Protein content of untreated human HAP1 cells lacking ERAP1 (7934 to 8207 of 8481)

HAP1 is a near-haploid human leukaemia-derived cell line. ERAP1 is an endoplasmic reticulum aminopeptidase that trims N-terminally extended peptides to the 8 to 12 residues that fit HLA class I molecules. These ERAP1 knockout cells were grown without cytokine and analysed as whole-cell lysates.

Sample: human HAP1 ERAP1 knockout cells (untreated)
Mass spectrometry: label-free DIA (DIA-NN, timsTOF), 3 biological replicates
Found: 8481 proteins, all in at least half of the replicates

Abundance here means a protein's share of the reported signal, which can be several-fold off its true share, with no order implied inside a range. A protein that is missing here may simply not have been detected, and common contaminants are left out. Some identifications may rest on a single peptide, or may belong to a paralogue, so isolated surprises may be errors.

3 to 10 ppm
ABCC10
ADAM22
ADAT2
ADGRA3
AGFG2
ALDH1A3
ALX1
ANKIB1
ANKRD13B
ANKRD13C
ANO8
APBA3
ARHGAP39
ARHGAP44
ARL13B
ARNT2
ARRDC3
ASH1L
ASIC1
ATG14
ATG4A
AUTS2
BBS4
BDP1
BEND7
BICC1
BMPR1A
BRF1
BTBD1
BTG3
C19orf25
C1orf21
C5orf34
C9orf85
CA13
CABLES1
CCDC32
CCSER2
CD302
CDC42SE2
CDK11A
CDK18
CDK2AP1
CEP164
CEP295
CEP63
CEP83
CLOCK
CMC1
CORO2B
CPEB4
CPPED1
CPTP
CRACR2A
CRELD1
CSGALNACT2
CUL9
CYB561
DACT3
DBNDD1
DCUN1D3
DEPDC7
DGCR2
DLGAP1
DLX1
DMTF1
DUS4L
DUSP14
DUSP19
DXO
DYRK2
E2F7
EFS
EGFR
EIF4E3
ELK1
ELOVL7
EMB
ERICH1
F2R
FAM161A
FAM199X
FBXO17
FBXO44
FBXO5
FLRT2
FRMD6
FZD3
GABPB1
GALNT14
GANC
GET1
GJC1
GNG7
H2BK1
HACE1
HLA-E
HMGN1
HMGN2
HMGXB3
HRH1
HROB
HS6ST2
IFT70A
INO80D
INTS6L
IRS2
ITGA9
JAK2
KATNIP
KIAA1958
KLF13
KLHL20
KLHL42
KLHL8
KPNA5
L1CAM
LDLRAP1
LEPROT
LRFN4
LRRC10
MACIR
MAD2L1BP
MAP3K5
MAPK11
MATK
MBTPS1
MCF2L
MCOLN3
MFSD14B
MIER2
MIGA1
MITF
MMP17
MMP24OS
MOSPD3
MREG
NACAD
NAPB
NBDY
NBPF9
NDFIP2
NECTIN1
NGFR
NHLRC3
NKX6-1
NLGN2
NPR3
NPRL2
NSUN3
ODC1
OSMR
OTUD3
PALB2
PARD6A
PAX2
PCDHB5
PER1
PIGA
PIGL
PLEKHG2
PLXDC2
PMS2P11
PODXL2
POLQ
POLR3H
PPP1R12B
PPP1R3F
PREX1
PRIMPOL
PRKACG
PRKD3
PROX1
R3HDM4
RAD51D
RAD9A
RARA
RBM24
RBM47
RBM48
REV1
REXO5
RFFL
RGPD8
RGS12
RHBDF2
RHOBTB3
RNF121
RNF4
RPGR
RPS6KA6
RUNX1
RUSC1
RWDD2A
SDCCAG8
SDHAF4
SELENOI
SFT2D1
SGCB
SHQ1
SHROOM1
SIX1
SLC25A44
SLC4A11
SLC9A7
SLF2
SLFN5
SLX4IP
SMPD2
SNAPC1
SNX16
SNX21
SORBS1
SOWAHC
SOX21
SPATA33
SS18L2
SSBP4
STARD4
STX1B
STYX
SYN2
SYPL2
TBC1D12
TCF7L2
TFCP2L1
TFEB
THBS1
TIGD5
TNK2
TOMM7
TPCN1
TPGS2
TPRA1
TPRG1L
TPRN
TRAF5
TRIM37
TRPM7
TSPO
TTC32
TTC8
TTLL4
UBE2E3
UBE2W
UBN2
UBXN2A
UBXN2B
UQCC4
USP31
VTI1A
WWOX
ZBED5
ZBTB14
ZBTB20
ZC3H3
ZDHHC2
ZDHHC6
ZFP62
ZFP90
ZMYND19
ZNF263
ZNF273
ZNF358
ZNF407
ZNF414
ZNF445
ZNF483
ZNF552
ZNF791
ZNF839
ZNF845
ZNHIT1
ZNRF1